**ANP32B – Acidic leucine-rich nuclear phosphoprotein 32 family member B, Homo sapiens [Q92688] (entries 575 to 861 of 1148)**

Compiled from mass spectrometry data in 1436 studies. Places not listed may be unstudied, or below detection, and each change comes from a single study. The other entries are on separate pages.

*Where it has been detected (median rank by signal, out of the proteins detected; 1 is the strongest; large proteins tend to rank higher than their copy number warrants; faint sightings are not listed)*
  embryo — #540 of 1200 (1 study)
  gingival crevicular fluid — #460 of 880 (1 study)
  PANC-1 and stellate cell co-culture — #730 of 2200 (1 study)
  adipose-derived stem cells — #860 of 3100 (1 study)
  AGS cells — #1100 of 5300 (3 studies, 560 to 1300)
  mesangial cells — #1300 of 6800 (1 study)
  placenta — #630 of 1600 (3 studies, 520 to 960)
  ovarian carcinoma — #1000 of 4400 (1 study)
  stem cell-derived cardiomyocyte aggregates — #1000 of 4000 (1 study)
  CuFi-5 cells — #960 of 3700 (1 study)
  foreskin fibroblasts — #870 of 3000 (3 studies, 360 to 1500)
  BJ fibroblasts — #800 of 2500 (1 study)
  hepatocyte-like cells — #910 of 3300 (1 study)
  cultured adipocytes — #1200 of 6000 (1 study)
  prostate cancer cells — #1300 of 7100 (3 studies, 230 to 1400)
  colorectal adenoma — #1200 of 5200 (2 studies, 890 to 1400)
  SK-N-SH cells (Homo sapiens with Severe acute respiratory syndrome coronavirus 2) — #1100 of 4600 (1 study)
  mammary epithelial and breast cancer cell lines — #1100 of 4300 (1 study)
  VL-17A cells — #1300 of 6100 (1 study)
  bone marrow stromal cells — #860 of 2800 (2 studies, 740 to 980)
  PEO1 cells — #1300 of 6300 (1 study)
  ARPE-19 cells — #1300 of 6600 (2 studies, 340 to 2300)
  dermal interstitial fluid — #590 of 1300 (1 study)
  Caki-1 cells — #770 of 2200 (3 studies, 250 to 950)
  2102Ep cells — #930 of 3200 (1 study)
  low-grade serous ovarian cancer cells — #960 of 3400 (1 study)
  breast tumor — #1100 of 4100 (7 studies, 680 to 1600)
  alveolar type 2 epithelial cells — #850 of 2600 (1 study)
  drain fluid — #640 of 1500 (1 study)
  internal thoracic artery endothelial cells — #920 of 3000 (1 study)
  lymphoblastoid cells — #1000 of 3600 (2 studies, 800 to 1200)
  RT-112 cells — #860 of 2600 (2 studies, 120 to 1600)
  glioblastoma cells — #1200 of 5000 (6 studies, 330 to 2900)
  SNU-C5 cells — #1500 of 8000 (1 study)
  bronchial epithelial cells — #1000 of 3700 (3 studies, 520 to 1500)
  lung tumor — #1300 of 5700 (4 studies, 660 to 2200)
  skin — #1000 of 3400 (9 studies, middle half 640 to 1300)
  endometrial organoids — #560 of 1100 (1 study)
  cardiac microtissue — #990 of 3300 (1 study)
  Hep3B2.1-7 cells — #1400 of 6600 (1 study)
  NCI-H929 cells — #1600 of 8500 (1 study)
  telencephalic organoids — #1300 of 5900 (1 study)
  CHME3 cells — #1100 of 3800 (1 study)
  neural retina — #500 of 810 (1 study)
  NLF cells — #1000 of 3600 (1 study)
  intestine — #810 of 2200 (1 study)
  RMG-1 cells — #880 of 2500 (1 study)
  iPSC-derived neural cells — #1600 of 8300 (1 study)
  KM12L4a cells — #1300 of 5600 (1 study)
  Huh7 cells (Homo sapiens with Dengue virus) — #750 of 1800 (1 study)
  hepatic progenitor cells — #1000 of 3400 (1 study)
  primary hepatocytes — #1200 of 4900 (3 studies, 740 to 1300)
  iPSC-derived astrocytes (Homo sapiens with JC polyomavirus) — #1600 of 7600 (1 study)
  HSMM-C3 cells — #1200 of 4100 (1 study)
  HK-2 cells — #1200 of 4600 (2 studies, 760 to 1700)
  exocrine pancreas parenchyma — #890 of 2500 (1 study)
  RERF-LC-KJ cells — #1000 of 3300 (1 study)
  ReN-derived astrocytes — #870 of 2300 (1 study)
  iPSC-derived cardioids — #1200 of 4600 (1 study)
  BT-20 cells — #1400 of 6000 (2 studies, 110 to 2700)
  retina — #1200 of 4100 (2 studies, 920 to 1400)
  pancreatic islets — #1300 of 4700 (3 studies, 1000 to 1400)
  placental villi (Homo sapiens with Zika virus) — #1000 of 3200 (1 study)
  OE33 cells — #1300 of 4600 (2 studies, 950 to 1600)
  MO3.13 cells — #830 of 2000 (3 studies, 110 to 1600)
  pericytes — #1500 of 6500 (1 study)
  meningioma — #870 of 2100 (1 study)
  colon mucosa — #1100 of 3700 (4 studies, 920 to 1500)
  kidney — #1100 of 3200 (7 studies, 380 to 2500)
  epidermis — #970 of 2600 (1 study)
  cortical plate — #970 of 2600 (1 study)
  dentate gyrus — #1300 of 4900 (1 study)
  amnion — #880 of 2100 (1 study)
  uterine fluid — #940 of 2400 (1 study)
  cortical neurons — #890 of 2200 (1 study)
  thyroid gland — #1200 of 4100 (2 studies, 1200 to 1300)
  anus — #970 of 2600 (1 study)
  iPSC-derived astrocytes — #1600 of 6800 (4 studies, 740 to 2700)
  ECRF24 cells — #1100 of 3300 (1 study)
  nasal epithelium ALI culture — #1300 of 4300 (1 study)
  liver — #1400 of 4800 (17 studies, middle half 980 to 1900)
  Purkinje cells — #1100 of 3400 (1 study)
  iPSC-derived neural stem cells — #760 of 1500 (1 study)
  LN-229 cells — #1000 of 2900 (1 study)
  bone marrow mesenchymal stem cells — #1200 of 4000 (3 studies, 380 to 1300)
  macrophages — #1200 of 3600 (2 studies, 760 to 1600)
  urothelial tumor cells — #1200 of 3700 (1 study)
  thrombus — #960 of 2300 (1 study)
  esophagus — #1200 of 3400 (5 studies, 310 to 2100)
  cardiac fibroblasts — #1100 of 3200 (2 studies, 900 to 1400)
  frontal lobe — #1100 of 3000 (1 study)
  amniotic fluid cells — #1100 of 2700 (1 study)
  iPSC-derived neural stem cells (Homo sapiens with Zika virus) — #790 of 1500 (1 study)
  NCI-H292 cells — #920 of 2000 (1 study)
  prostate — #1000 of 2500 (3 studies, 450 to 1000)
  pancreatic ductal adenocarcinoma cells — #780 of 1400 (1 study)
  MCF7-TR cells — #740 of 1300 (1 study)
  pancreas — #1400 of 4500 (5 studies, 970 to 1600)
  medulla oblongata — #1100 of 2900 (1 study)
  NB1 cells — #1900 of 8300 (2 studies, 330 to 3500)
  esophageal epithelium — #1000 of 2500 (1 study)
  skin mast cells — #1100 of 2900 (1 study)
  SNU-423 cells — #1700 of 6600 (1 study)
  breast — #1600 of 5900 (3 studies, 940 to 2000)
  luminal progenitor cells — #1600 of 5800 (1 study)
  iPSC-derived neuronal cells — #1900 of 7600 (1 study)
  MEL202 R625G-DEG cells — #1900 of 7900 (1 study)
  adipose tissue mast cells — #1200 of 3000 (1 study)
  iPSC-derived neural stem cells (Homo sapiens with Dengue virus) — #840 of 1500 (1 study)
  brown adipocytes — #1200 of 3100 (1 study)
  jejunal enteroids — #1800 of 6700 (1 study)
  pancreatic neuroendocrine neoplasm — #1800 of 7000 (1 study)
  Huh7 cells (Homo sapiens with Poliovirus) — #930 of 1800 (1 study)
  nasal epithelium ALI culture (Homo sapiens with Severe acute respiratory syndrome coronavirus 2) — #1500 of 4300 (1 study)
  bladder cancer cell lines — #1500 of 4900 (1 study)
  stem cell-derived cerebral organoids — #1700 of 5600 (1 study)
  astrocytes — #1400 of 4000 (3 studies, 690 to 2200)
  tear fluid — #1200 of 2700 (6 studies, 850 to 1400)
  SW480 and SW620 cells — #1400 of 3700 (1 study)
  MRC-5 cells — #1600 of 4700 (2 studies, 750 to 2400)
  gastric tumor tissue immune cells — #920 of 1600 (1 study)
  germinal vesicle oocytes — #1800 of 6000 (1 study)
  2-cell embryo — #1800 of 6100 (1 study)
  surgical drain fluid — #950 of 1700 (1 study)
  fibroblasts (Homo sapiens with Murine respirovirus) — #2000 of 7300 (1 study)
  Tig120 fibroblasts — #1400 of 3500 (1 study)
  colon submucosa/wall — #1300 of 3000 (1 study)
  gastric tumor tissue — #900 of 1500 (1 study)
  induced hepatocytes — #1800 of 5900 (1 study)
  thyroid — #1100 of 2100 (2 studies, 890 to 1200)
  cancer cell lines — #2000 of 6900 (2 studies, 920 to 3000)
  brain — #1700 of 4900 (4 studies, 840 to 2400)
  urothelial tumoroids — #1500 of 3800 (1 study)
  soleus muscle — #1400 of 3600 (1 study)
  pleura — #1800 of 5500 (1 study)
  left atrium — #1700 of 5300 (1 study)
  occipital cortex — #1500 of 3800 (1 study)
  coronary artery smooth muscle cells — #1500 of 3600 (2 studies)
  cerebral cortex — #1800 of 5600 (3 studies, 1800 to 2800)
  infected red blood cells (Plasmodium falciparum with Homo sapiens) — #1100 of 1900 (1 study)
  mitral valve — #1300 of 3000 (1 study)
  left ventricle — #1800 of 5000 (5 studies, 840 to 2600)
  cartilage chondrocytes — #1400 of 3100 (1 study)
  sputum — #1200 of 2200 (2 studies, 1000 to 1300)
  kidney tubular epithelial cells — #2400 of 9200 (1 study)
  HCCLM3 cells — #1900 of 5800 (1 study)
  visceral adipose tissue — #1100 of 2000 (2 studies, 670 to 1600)
  CHLA-266 cells — #1300 of 2700 (1 study)
  bronchoalveolar lavage fluid — #1100 of 1900 (2 studies, 1000 to 1200)
  cultured breast cell line — #2100 of 6900 (1 study)
  high-grade glioma — #1700 of 4600 (1 study)
  iPS cells — #1500 of 3400 (5 studies, 300 to 1700)
  adipocytes — #1600 of 3700 (2 studies, 1000 to 2100)
  gingiva — #980 of 1400 (1 study)
  midbrain organoids — #1700 of 4400 (2 studies)
  JJN-3 cells — #2400 of 8400 (1 study)
  left ventricle myocardium — #1400 of 2700 (2 studies, 1200 to 1600)
  LX-2 cells — #2200 of 7300 (2 studies, 240 to 4300)
  urinary bladder — #1800 of 4600 (1 study)
  cerebellum — #1600 of 3700 (4 studies, 800 to 2200)
  SUIT-2.028 cells — #1100 of 1700 (1 study)
  ocular surface — #1100 of 1600 (1 study)
  ileum — #1600 of 3500 (1 study)
  breast cell lines — #1300 of 2300 (1 study)
  NBL-S cells — #1700 of 3900 (1 study)
  interventricular septum — #2000 of 5400 (1 study)
  cervical squamous cell carcinoma cells — #2200 of 6300 (1 study)
  glioblastoma tumor — #1600 of 3100 (1 study)
  synovial membrane — #2400 of 7000 (1 study)
  kidney tubulointerstitium — #2400 of 6800 (1 study)
  right atrial appendage — #1800 of 3900 (1 study)
  brainstem organoids — #1600 of 3000 (1 study)
  naive pluripotent stem cells — #1900 of 4300 (1 study)
  kidney cortex — #2000 of 4600 (2 studies, 1400 to 2500)
  pancreatic tumor epithelium — #1600 of 3200 (1 study)
  testis — #2200 of 5700 (1 study)
  carotid atherosclerotic plaque — #2000 of 4400 (1 study)
  meninges — #1600 of 2800 (2 studies, 1500 to 1700)
  MRC-5 cells (Homo sapiens with Simian adenovirus Y25 with Severe acute respiratory syndrome coronavirus 2) — #2300 of 5900 (1 study)
  hepatocytes — #2000 of 4300 (6 studies, 1700 to 3400)
  olfactory bulb — #1800 of 3300 (1 study)
  HFFF2 cells — #2500 of 6700 (1 study)
  retinal pigment epithelium — #2600 of 7100 (1 study)
  infrarenal aorta — #1500 of 2300 (1 study)
  BT12 cells — #1500 of 2400 (1 study)
  myocardium — #2400 of 6000 (1 study)
  SCC13 cells — #2000 of 4400 (1 study)
  heart — #1800 of 3200 (2 studies, 1000 to 2500)
  platelets — #1900 of 3800 (2 studies, 1500 to 2300)
  A549-hACE2 cells (Homo sapiens with Severe acute respiratory syndrome coronavirus 2) — #2500 of 6700 (1 study)
  skeletal muscle — #1900 of 3600 (4 studies, 970 to 3200)
  substantia nigra — #2300 of 5200 (1 study)
  A549-hACE2 cells — #2600 of 6700 (1 study)
  right ventricle myocardium — #1600 of 2600 (1 study)
  QH cells — #1900 of 3500 (1 study)
  cortical organoids — #2200 of 4900 (4 studies, 1100 to 3400)
  urothelial cells — #2800 of 7500 (1 study)
  white matter — #2300 of 5200 (2 studies, 1500 to 3200)
  intracellular in epithelial cells (Pseudomonas aeruginosa with Homo sapiens) — #2100 of 4200 (1 study)
  right atrium — #2400 of 5200 (2 studies, 1800 to 3000)
  hepatocyte spheroids — #1900 of 3400 (2 studies, 1700 to 2100)
  tumor — #2600 of 6200 (1 study)
  pancreatic stroma — #2400 of 5300 (1 study)
  urothelial cells (Homo sapiens with BK polyomavirus) — #2900 of 7500 (1 study)
  renal proximal tubular epithelial cells (Homo sapiens with BK polyomavirus) — #2900 of 7500 (1 study)
  proximal tubular epithelial cells — #2700 of 6400 (1 study)
  brainstem — #2100 of 4000 (1 study)
  HFFF2 cells (Homo sapiens with Human betaherpesvirus 5) — #2800 of 6800 (1 study)
  SW1710 cells — #1700 of 2500 (1 study)
  renal proximal tubular epithelial cells — #3000 of 7500 (1 study)
  premotor cortex — #2100 of 3700 (1 study)
  parietal cortex — #2100 of 3700 (1 study)
  craniopharyngioma — #2500 of 5300 (1 study)
  Patu-T cells — #1800 of 2800 (1 study)
  jejunal mucosa — #2800 of 6400 (1 study)
  muscle-tendon tissue — #1900 of 3000 (1 study)
  spleen — #2000 of 3200 (1 study)
  heart left ventricle — #2900 of 6800 (2 studies, 2600 to 3300)
  liver spheroids — #2800 of 5900 (1 study)
  temporal lobe — #2200 of 3800 (1 study)
  hepatic stellate cells — #3000 of 6400 (1 study)
  3D bone model — #2200 of 3300 (1 study)
  glioblastoma primary cells — #2100 of 3200 (1 study)
  N/TERT-1 keratinocytes — #3100 of 6900 (1 study)
  kidney tubules — #2700 of 5000 (1 study)
  honeycomb cyst airway — #2300 of 3500 (1 study)
  temporal cortex — #2700 of 4800 (2 studies, 2500 to 2900)
  frontal cortex — #2600 of 4100 (3 studies, 1600 to 2600)
  sperm — #3300 of 6300 (2 studies, 1600 to 5100)
  HFF cells infected with parasites (Toxoplasma gondii with Homo sapiens) — #2700 of 4000 (1 study)
  GSC456 glioblastoma stem cells — #3800 of 7000 (1 study)
  K029A cells — #3800 of 6600 (1 study)
  hippocampus — #3300 of 4800 (1 study)
  TIG-3 cells — #4000 of 6700 (1 study)
  jejunal enterocytes — #3900 of 6200 (1 study)
  hippocampal graft (Homo sapiens with Mus musculus) — #4400 of 7600 (1 study)

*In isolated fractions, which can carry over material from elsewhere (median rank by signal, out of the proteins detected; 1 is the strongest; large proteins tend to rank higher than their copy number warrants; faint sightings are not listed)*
  IMR-90 cells, soluble fraction — #100 of 7100 (1 study)
  SU-DHL-5 cells, chromatin — #120 of 3400 (1 study)
  MM.1S cells, cell surface — #120 of 2900 (1 study)
  pancreatic cancer stem cells, culture medium — #86 of 1400 (1 study)
  KU812 cells, RNA-binding proteome — #89 of 1400 (1 study)
  LS1034 cells, culture medium — #180 of 5700 (1 study)
  pancreatic cancer cells, culture medium — #98 of 1300 (1 study)
  RKO cells, culture medium — #130 of 2200 (1 study)
  SW480 cells, culture medium — #180 of 3700 (2 studies, 86 to 280)
  JEG-3 cells, extracellular vesicles (Homo sapiens with Zika virus) — #120 of 1600 (1 study)
  JEG-3 cells, extracellular vesicles — #120 of 1600 (1 study)
  pancreatic ductal adenocarcinoma cells, secretome — #180 of 3100 (1 study)
  THP-1 macrophages, culture medium — #120 of 1200 (2 studies, 86 to 140)
  HD-MB03 cells, nucleus — #160 of 2200 (1 study)
  NCI-H2081 cells, culture medium — #130 of 1400 (1 study)
  HEK293F cells, cytoplasm — #260 of 5700 (1 study)
  breast cancer cell lines, culture medium — #140 of 1500 (1 study)
  HEK293 cells, cytosol — #210 of 3500 (1 study)
  MDA-MB-231 cells, cytosol — #250 of 4200 (1 study)
  HEK293 cells, extracellular vesicles — #110 of 770 (1 study)
  iPSC-derived cardiomyocytes, culture medium — #160 of 1500 (1 study)
  MIA PaCa-2 cells, membranes — #190 of 2300 (1 study)
  IMR-90 cells, insoluble fraction — #360 of 7300 (1 study)
  engineered vascular tissue, soluble extract — #390 of 8100 (1 study)
  HCT116 cells, culture medium — #210 of 2400 (2 studies, 160 to 270)
  C-33 A cells, cytoplasm — #210 of 2300 (1 study)
  KM12L4a cells, culture medium — #240 of 2700 (1 study)
  BEAS-2B cells, cytoplasm — #290 of 3800 (1 study)
  LoVo cells, culture medium — #220 of 2100 (1 study)
  MIA PaCa-2 cells, soluble fraction — #220 of 2000 (1 study)
  HCC4018 cells, culture medium — #190 of 1500 (1 study)
  MEG-01 cells, secretome — #240 of 2300 (1 study)
  COLO 205 cells, culture medium — #240 of 2200 (1 study)
  fibroblasts, culture medium — #190 of 1300 (1 study)
  BEAS-2B cells, nucleus — #310 of 3600 (1 study)
  neuroblastoma tumoroids, culture medium — #180 of 1200 (1 study)
  HEK293F cells, cytosol — #290 of 2900 (1 study)
  colorectal cancer organoids, culture medium — #340 of 3700 (1 study)
  HEK293T cells, microsomes — #450 of 6400 (1 study)
  LN-18 cells, culture medium — #130 of 510 (1 study)
  naive pluripotent stem cells, chromatin — #430 of 5600 (1 study)
  aorta, anion exchange early peak — #200 of 1200 (1 study)
  MCF-7 cells, extracellular vesicles — #280 of 2300 (2 studies, 270 to 290)
  tumoroids, culture medium — #160 of 760 (1 study)
  salivary pellicle, 3-min pellicle — #120 of 440 (1 study)
  fibroblasts, cytosol — #470 of 6100 (1 study)
  MIA PaCa-2 cells, culture medium — #320 of 2600 (2 studies)
  apoptotic bodies, extracellular vesicles — #300 of 2200 (1 study)
  PANC-1 cells, culture medium — #340 of 2800 (1 study)
  Man-13 embryonic stem cells, culture medium — #310 of 2300 (1 study)
  fibroblasts, cytosol (Homo sapiens with Murine respirovirus) — #500 of 5900 (1 study)